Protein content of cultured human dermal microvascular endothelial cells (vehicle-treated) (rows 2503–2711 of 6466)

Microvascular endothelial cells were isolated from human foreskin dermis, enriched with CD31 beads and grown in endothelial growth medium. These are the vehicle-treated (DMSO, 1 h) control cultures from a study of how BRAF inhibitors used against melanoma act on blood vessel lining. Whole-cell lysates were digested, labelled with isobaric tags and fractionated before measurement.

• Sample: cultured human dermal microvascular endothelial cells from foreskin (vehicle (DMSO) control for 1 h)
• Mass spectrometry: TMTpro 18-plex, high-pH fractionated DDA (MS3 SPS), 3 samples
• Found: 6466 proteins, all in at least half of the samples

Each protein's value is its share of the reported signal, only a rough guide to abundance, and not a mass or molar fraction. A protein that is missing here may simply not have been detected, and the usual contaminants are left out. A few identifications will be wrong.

| rank | gene | protein id | description | amount (ppm) |
| --- | --- | --- | --- | --- |
| 2503 | MAPKAPK2 | P49137 | MAP kinase-activated protein kinase 2 | 100 |
| 2504 | ESYT2 | A0FGR8 | Extended synaptotagmin-2 | 100 |
| 2505 | DNAJC11 | Q9NVH1 | DnaJ homolog subfamily C member 11 | 100 |
| 2506 | CHMP7 | Q8WUX9 | Charged multivesicular body protein 7 | 100 |
| 2507 | DHODH | Q02127 | Dihydroorotate dehydrogenase (quinone), mitochondrial | 100 |
| 2508 | STX7 | O15400 | Syntaxin-7 | 100 |
| 2509 | LSM7 | Q9UK45 | U6 snRNA-associated Sm-like protein LSm7 | 100 |
| 2510 | PWP2 | Q15269 | Periodic tryptophan protein 2 homolog | 100 |
| 2511 | INTS4 | Q96HW7 | Integrator complex subunit 4 | 100 |
| 2512 | VIRMA | Q69YN4 | Protein virilizer homolog | 100 |
| 2513 | GTF3C4 | Q9UKN8 | General transcription factor 3C polypeptide 4 | 100 |
| 2514 | PABPN1 | Q86U42 | Polyadenylate-binding protein 2 | 100 |
| 2515 | TEX264 | Q9Y6I9 | Testis-expressed protein 264 | 100 |
| 2516 | TKFC | Q3LXA3 | Triokinase/FMN cyclase | 100 |
| 2517 | SQSTM1 | Q13501 | Sequestosome-1 | 100 |
| 2518 | RMC1 | Q96DM3 | Regulator of MON1-CCZ1 complex | 100 |
| 2519 | GPD1L | Q8N335 | Glycerol-3-phosphate dehydrogenase 1-like protein | 100 |
| 2520 | EIF2D | P41214 | Eukaryotic translation initiation factor 2D | 100 |
| 2521 | TSPO | P30536 | Translocator protein | 100 |
| 2522 | LRCH3 | Q96II8 | DISP complex protein LRCH3 | 100 |
| 2523 | COA3 | Q9Y2R0 | Cytochrome c oxidase assembly factor 3 homolog, mitochondrial | 100 |
| 2524 | EIF4E2 | O60573 | Eukaryotic translation initiation factor 4E type 2 | 100 |
| 2525 | CRYL1 | Q9Y2S2 | Lambda-crystallin homolog | 100 |
| 2526 | BABAM1 | Q9NWV8 | BRISC and BRCA1-A complex member 1 | 100 |
| 2527 | IFI35 | P80217 | Interferon-induced 35 kDa protein | 100 |
| 2528 | RER1 | O15258 | Protein RER1 | 100 |
| 2529 | WASH2P | Q6VEQ5 | WAS protein family homolog 2 | 100 |
| 2530 | RBM22 | Q9NW64 | Pre-mRNA-splicing factor RBM22 | 100 |
| 2531 | DPY19L1 | Q2PZI1 | Protein C-mannosyl-transferase DPY19L1 | 100 |
| 2532 | CPSF7 | Q8N684 | Cleavage and polyadenylation specificity factor subunit 7 | 100 |
| 2533 | SFXN1 | Q9H9B4 | Sideroflexin-1 | 100 |
| 2534 | CAVIN3 | Q969G5 | Caveolae-associated protein 3 | 100 |
| 2535 | EXOC6 | Q8TAG9 | Exocyst complex component 6 | 100 |
| 2536 | AQR | O60306 | RNA helicase aquarius | 100 |
| 2537 | IPO8 | O15397 | Importin-8 | 100 |
| 2538 | PELO | Q9BRX2 | Protein pelota homolog | 100 |
| 2539 | FLRT2 | O43155 | Leucine-rich repeat transmembrane protein FLRT2 | 100 |
| 2540 | FAM118B | Q9BPY3 | Protein FAM118B | 100 |
| 2541 | PNPLA6 | Q8IY17 | Patatin-like phospholipase domain-containing protein 6 | 100 |
| 2542 | ARPP19 | P56211 | cAMP-regulated phosphoprotein 19 | 100 |
| 2543 | NDUFS5 | O43920 | NADH dehydrogenase [ubiquinone] iron-sulfur protein 5 | 100 |
| 2544 | ADA | P00813 | Adenosine deaminase | 100 |
| 2545 | PBRM1 | Q86U86 | Protein polybromo-1 | 100 |
| 2546 | SHE | Q5VZ18 | SH2 domain-containing adapter protein E | 100 |
| 2547 | ELAC2 | Q9BQ52 | Zinc phosphodiesterase ELAC protein 2 | 100 |
| 2548 | SUPV3L1 | Q8IYB8 | ATP-dependent RNA helicase SUPV3L1, mitochondrial | 100 |
| 2549 | NDRG1 | Q92597 | Protein NDRG1 | 100 |
| 2550 | MCRIP1 | C9JLW8 | Mapk-regulated corepressor-interacting protein 1 | 100 |
| 2551 | LAS1L | Q9Y4W2 | Ribosomal biogenesis protein LAS1L | 100 |
| 2552 | ARGLU1 | Q9NWB6 | Arginine and glutamate-rich protein 1 | 100 |
| 2553 | NOTCH1 | P46531 | Neurogenic locus notch homolog protein 1 | 100 |
| 2554 | GUSB | P08236 | Beta-glucuronidase | 100 |
| 2555 | HNRNPCL1 | O60812 | Heterogeneous nuclear ribonucleoprotein C-like 1 | 100 |
| 2556 | OSBPL8 | Q9BZF1 | Oxysterol-binding protein-related protein 8 | 100 |
| 2557 | GYS1 | P13807 | Glycogen [starch] synthase, muscle | 100 |
| 2558 | OTUD4 | Q01804 | OTU domain-containing protein 4 | 100 |
| 2559 | FOXK1 | P85037 | Forkhead box protein K1 | 100 |
| 2560 | UBAC1 | Q9BSL1 | Ubiquitin-associated domain-containing protein 1 | 100 |
| 2561 | SH2D3C | Q8N5H7 | SH2 domain-containing protein 3C | 100 |
| 2562 | EIF3F | O00303 | Eukaryotic translation initiation factor 3 subunit F | 100 |
| 2563 | BUD31 | P41223 | Protein BUD31 homolog | 100 |
| 2564 | ZNF207 | O43670 | BUB3-interacting and GLEBS motif-containing protein ZNF207 | 100 |
| 2565 | AKAP8L | Q9ULX6 | A-kinase anchor protein 8-like | 100 |
| 2566 | COMMD8 | Q9NX08 | COMM domain-containing protein 8 | 100 |
| 2567 | GTF3C3 | Q9Y5Q9 | General transcription factor 3C polypeptide 3 | 100 |
| 2568 | SPATS2 | Q86XZ4 | Spermatogenesis-associated serine-rich protein 2 | 100 |
| 2569 | TRMT1 | Q9NXH9 | tRNA (guanine(26)-N(2))-dimethyltransferase | 100 |
| 2570 | DDX41 | Q9UJV9 | Probable ATP-dependent RNA helicase DDX41 | 100 |
| 2571 | CAV2 | P51636 | Caveolin-2 | 100 |
| 2572 | PURB | Q96QR8 | Transcriptional regulator protein Pur-beta | 100 |
| 2573 | MYD88 | Q99836 | Myeloid differentiation primary response protein MyD88 | 100 |
| 2574 | JPT1 | Q9UK76 | Jupiter microtubule associated homolog 1 | 100 |
| 2575 | FBXO7 | Q9Y3I1 | F-box only protein 7 | 100 |
| 2576 | POLR2E | P19388 | DNA-directed RNA polymerases I, II, and III subunit RPABC1 | 100 |
| 2577 | ZFYVE16 | Q7Z3T8 | Zinc finger FYVE domain-containing protein 16 | 100 |
| 2578 | DOCK7 | Q96N67 | Dedicator of cytokinesis protein 7 | 100 |
| 2579 | PHGDH | O43175 | D-3-phosphoglycerate dehydrogenase | 100 |
| 2580 | FMR1 | Q06787 | Fragile X messenger ribonucleoprotein 1 | 100 |
| 2581 | RAD21 | O60216 | Double-strand-break repair protein rad21 homolog | 100 |
| 2582 | RBM27 | Q9P2N5 | RNA-binding protein 27 | 100 |
| 2583 | DKK3 | Q9UBP4 | Dickkopf-related protein 3 | 100 |
| 2584 | COPS8 | Q99627 | COP9 signalosome complex subunit 8 | 100 |
| 2585 | VRK2 | Q86Y07 | Serine/threonine-protein kinase VRK2 | 100 |
| 2586 | GTF2E1 | P29083 | General transcription factor IIE subunit 1 | 100 |
| 2587 | SEPTIN8 | Q92599 | Septin-8 | 100 |
| 2588 | RABL6 | Q3YEC7 | Rab-like protein 6 | 100 |
| 2589 | MRPL46 | Q9H2W6 | Large ribosomal subunit protein mL46 | 100 |
| 2590 | OXA1L | Q15070 | Mitochondrial inner membrane protein OXA1L | 100 |
| 2591 | TBC1D10B | Q4KMP7 | TBC1 domain family member 10B | 100 |
| 2592 | UBXN7 | O94888 | UBX domain-containing protein 7 | 100 |
| 2593 | FBLIM1 | Q8WUP2 | Filamin-binding LIM protein 1 | 100 |
| 2594 | MTMR10 | Q9NXD2 | Myotubularin-related protein 10 | 100 |
| 2595 | SYNJ1 | O43426 | Synaptojanin-1 | 100 |
| 2596 | MAT2A | P31153 | S-adenosylmethionine synthase isoform type-2 | 100 |
| 2597 | MRPS7 | Q9Y2R9 | Small ribosomal subunit protein uS7m | 99 |
| 2598 | HLA-C | P10321 | HLA class I histocompatibility antigen, C alpha chain | 99 |
| 2599 | MCEE | Q96PE7 | Methylmalonyl-CoA epimerase, mitochondrial | 99 |
| 2600 | IQGAP3 | Q86VI3 | Ras GTPase-activating-like protein IQGAP3 | 99 |
| 2601 | MRPS5 | P82675 | Small ribosomal subunit protein uS5m | 99 |
| 2602 | VPS41 | P49754 | Vacuolar protein sorting-associated protein 41 homolog | 99 |
| 2603 | ATL2 | Q8NHH9 | Atlastin-2 | 99 |
| 2604 | ARHGEF28 | Q8N1W1 | Rho guanine nucleotide exchange factor 28 | 99 |
| 2605 | ELOB | Q15370 | Elongin-B | 99 |
| 2606 | ERCC2 | P18074 | General transcription and DNA repair factor IIH helicase subunit XPD | 99 |
| 2607 | MOB1B | Q7L9L4 | MOB kinase activator 1B | 99 |
| 2608 | RANBP6 | O60518 | Ran-binding protein 6 | 99 |
| 2609 | GCC1 | Q96CN9 | GRIP and coiled-coil domain-containing protein 1 | 99 |
| 2610 | PLA2G15 | Q8NCC3 | Lysosomal phospholipase A and acyltransferase | 99 |
| 2611 | STK38L | Q9Y2H1 | Serine/threonine-protein kinase 38-like | 99 |
| 2612 | TMEM165 | Q9HC07 | Putative divalent cation/proton antiporter TMEM165 | 99 |
| 2613 | MOCS3 | O95396 | Adenylyltransferase and sulfurtransferase MOCS3 | 99 |
| 2614 | DUSP3 | P51452 | Dual specificity protein phosphatase 3 | 99 |
| 2615 | ANAPC4 | Q9UJX5 | Anaphase-promoting complex subunit 4 | 99 |
| 2616 | PPIL2 | Q13356 | RING-type E3 ubiquitin-protein ligase PPIL2 | 99 |
| 2617 | SULT1B1 | O43704 | Sulfotransferase 1B1 | 99 |
| 2618 | MEMO1 | Q9Y316 | Protein MEMO1 | 99 |
| 2619 | SORD | Q00796 | Sorbitol dehydrogenase | 98 |
| 2620 | MRPL41 | Q8IXM3 | Large ribosomal subunit protein mL41 | 98 |
| 2621 | MORC2 | Q9Y6X9 | ATPase MORC2 | 98 |
| 2622 | NRAS | P01111 | GTPase NRas | 98 |
| 2623 | PPIL4 | Q8WUA2 | Peptidyl-prolyl cis-trans isomerase-like 4 | 98 |
| 2624 | PYCARD | Q9ULZ3 | Apoptosis-associated speck-like protein containing a CARD | 98 |
| 2625 | MRPL9 | Q9BYD2 | Large ribosomal subunit protein bL9m | 98 |
| 2626 | ARMT1 | Q9H993 | Damage-control phosphatase ARMT1 | 98 |
| 2627 | NDUFA13 | Q9P0J0 | NADH dehydrogenase [ubiquinone] 1 alpha subcomplex subunit 13 | 98 |
| 2628 | LSM8 | O95777 | U6 snRNA-associated Sm-like protein LSm8 | 98 |
| 2629 | DNAJB6 | O75190 | DnaJ homolog subfamily B member 6 | 98 |
| 2630 | ASCC1 | Q8N9N2 | Activating signal cointegrator 1 complex subunit 1 | 98 |
| 2631 | STX4 | Q12846 | Syntaxin-4 | 98 |
| 2632 | TP53RK | Q96S44 | EKC/KEOPS complex subunit TP53RK | 98 |
| 2633 | ATAD3B | Q5T9A4 | ATPase family AAA domain-containing protein 3B | 98 |
| 2634 | XRN1 | Q8IZH2 | 5'-3' exoribonuclease 1 | 98 |
| 2635 | HIKESHI | Q53FT3 | Protein Hikeshi | 98 |
| 2636 | OSBPL9 | Q96SU4 | Oxysterol-binding protein-related protein 9 | 97 |
| 2637 | APOL2 | Q9BQE5 | Apolipoprotein L2 | 97 |
| 2638 | ARMC6 | Q6NXE6 | Armadillo repeat-containing protein 6 | 97 |
| 2639 | CACNA2D1 | P54289 | Voltage-dependent calcium channel subunit alpha-2/delta-1 | 97 |
| 2640 | SYNRG | Q9UMZ2 | Synergin gamma | 97 |
| 2641 | ARPC3 | O15145 | Actin-related protein 2/3 complex subunit 3 | 97 |
| 2642 | DHRS7 | Q9Y394 | Dehydrogenase/reductase SDR family member 7 | 97 |
| 2643 | EEF1E1 | O43324 | Eukaryotic translation elongation factor 1 epsilon-1 | 97 |
| 2644 | MRPS15 | P82914 | Small ribosomal subunit protein uS15m | 97 |
| 2645 | CHERP | Q8IWX8 | Calcium homeostasis endoplasmic reticulum protein | 97 |
| 2646 | PUS1 | Q9Y606 | Pseudouridylate synthase 1 homolog | 97 |
| 2647 | TBL1XR1 | Q9BZK7 | F-box-like/WD repeat-containing protein TBL1XR1 | 97 |
| 2648 | AFAP1L1 | Q8TED9 | Actin filament-associated protein 1-like 1 | 97 |
| 2649 | DNAJC16 | Q9Y2G8 | DnaJ homolog subfamily C member 16 | 97 |
| 2650 | OS9 | Q13438 | Protein OS-9 | 97 |
| 2651 | ZNF598 | Q86UK7 | E3 ubiquitin-protein ligase ZNF598 | 97 |
| 2652 | GEMIN4 | P57678 | Gem-associated protein 4 | 97 |
| 2653 | ATP6V1D | Q9Y5K8 | V-type proton ATPase subunit D | 97 |
| 2654 | MCCC2 | Q9HCC0 | Methylcrotonoyl-CoA carboxylase beta chain, mitochondrial | 96 |
| 2655 | NECTIN2 | Q92692 | Nectin-2 | 96 |
| 2656 | CLASP2 | O75122 | CLIP-associating protein 2 | 96 |
| 2657 | PPP6R2 | O75170 | Serine/threonine-protein phosphatase 6 regulatory subunit 2 | 96 |
| 2658 | DDX50 | Q9BQ39 | ATP-dependent RNA helicase DDX50 | 96 |
| 2659 | TOMM22 | Q9NS69 | Mitochondrial import receptor subunit TOM22 homolog | 96 |
| 2660 | PPIC | P45877 | Peptidyl-prolyl cis-trans isomerase C | 96 |
| 2661 | MICAL1 | Q8TDZ2 | [F-actin]-monooxygenase MICAL1 | 96 |
| 2662 | HACD3 | Q9P035 | Very-long-chain (3R)-3-hydroxyacyl-CoA dehydratase 3 | 96 |
| 2663 | SNX4 | O95219 | Sorting nexin-4 | 96 |
| 2664 | CCN1 | O00622 | CCN family member 1 | 96 |
| 2665 | EHHADH | Q08426 | Peroxisomal bifunctional enzyme | 96 |
| 2666 | CAP2 | P40123 | Adenylyl cyclase-associated protein 2 | 96 |
| 2667 | MED24 | O75448 | Mediator of RNA polymerase II transcription subunit 24 | 96 |
| 2668 | WDR37 | Q9Y2I8 | WD repeat-containing protein 37 | 96 |
| 2669 | TNS2 | Q63HR2 | Tensin-2 | 96 |
| 2670 | UBR1 | Q8IWV7 | E3 ubiquitin-protein ligase UBR1 | 96 |
| 2671 | NDUFAF1 | Q9Y375 | Complex I intermediate-associated protein 30, mitochondrial | 96 |
| 2672 | MAN1B1 | Q9UKM7 | Endoplasmic reticulum mannosyl-oligosaccharide 1,2-alpha-mannosidase | 96 |
| 2673 | CPSF3 | Q9UKF6 | Cleavage and polyadenylation specificity factor subunit 3 | 96 |
| 2674 | CIP2A | Q8TCG1 | Protein CIP2A | 96 |
| 2675 | PEAK1 | Q9H792 | Inactive tyrosine-protein kinase PEAK1 | 96 |
| 2676 | ZC3H7A | Q8IWR0 | Zinc finger CCCH domain-containing protein 7A | 96 |
| 2677 | RPP30 | P78346 | Ribonuclease P protein subunit p30 | 96 |
| 2678 | RBM5 | P52756 | RNA-binding protein 5 | 96 |
| 2679 | GTF3C5 | Q9Y5Q8 | General transcription factor 3C polypeptide 5 | 96 |
| 2680 | TOR1B | O14657 | Torsin-1B | 95 |
| 2681 | FIS1 | Q9Y3D6 | Mitochondrial fission 1 protein | 95 |
| 2682 | MRPS10 | P82664 | Small ribosomal subunit protein uS10m | 95 |
| 2683 | TCF25 | Q9BQ70 | Ribosome quality control complex subunit TCF25 | 95 |
| 2684 | PPP2R1B | P30154 | Serine/threonine-protein phosphatase 2A 65 kDa regulatory subunit A beta isoform | 95 |
| 2685 | DNAJA3 | Q96EY1 | DnaJ homolog subfamily A member 3, mitochondrial | 95 |
| 2686 | DAZAP1 | Q96EP5 | DAZ-associated protein 1 | 95 |
| 2687 | MRPL13 | Q9BYD1 | Large ribosomal subunit protein uL13m | 95 |
| 2688 | HEATR5A | Q86XA9 | HEAT repeat-containing protein 5A | 95 |
| 2689 | MTCH2 | Q9Y6C9 | Mitochondrial carrier homolog 2 | 95 |
| 2690 | ANKLE2 | Q86XL3 | Ankyrin repeat and LEM domain-containing protein 2 | 95 |
| 2691 | CTSA | P10619 | Lysosomal protective protein | 95 |
| 2692 | SOS1 | Q07889 | Son of sevenless homolog 1 | 95 |
| 2693 | STIM1 | Q13586 | Stromal interaction molecule 1 | 95 |
| 2694 | LIPA | P38571 | Lysosomal acid lipase/cholesteryl ester hydrolase | 95 |
| 2695 | TRAPPC11 | Q7Z392 | Trafficking protein particle complex subunit 11 | 94 |
| 2696 | ADAM17 | P78536 | Disintegrin and metalloproteinase domain-containing protein 17 | 94 |
| 2697 | CYRIB | Q9NUQ9 | CYFIP-related Rac1 interactor B | 94 |
| 2698 | PCM1 | Q15154 | Pericentriolar material 1 protein | 94 |
| 2699 | ASDURF | L0R819 | ASNSD1 upstream open reading frame protein | 94 |
| 2700 | ERG | P11308 | Transcriptional regulator ERG | 94 |
| 2701 | FKBP11 | Q9NYL4 | Peptidyl-prolyl cis-trans isomerase FKBP11 | 94 |
| 2702 | ADPRS | Q9NX46 | ADP-ribosylhydrolase ARH3 | 94 |
| 2703 | FGD4 | Q96M96 | FYVE, RhoGEF and PH domain-containing protein 4 | 94 |
| 2704 | METAP2 | P50579 | Methionine aminopeptidase 2 | 94 |
| 2705 | APOE | P02649 | Apolipoprotein E | 94 |
| 2706 | SAP30BP | Q9UHR5 | SAP30-binding protein | 94 |
| 2707 | DLG1 | Q12959 | Disks large homolog 1 | 94 |
| 2708 | PELP1 | Q8IZL8 | Proline-, glutamic acid- and leucine-rich protein 1 | 94 |
| 2709 | YARS2 | Q9Y2Z4 | Tyrosine--tRNA ligase, mitochondrial | 94 |
| 2710 | EMC3 | Q9P0I2 | ER membrane protein complex subunit 3 | 94 |
| 2711 | ABHD6 | Q9BV23 | Monoacylglycerol lipase ABHD6 | 94 |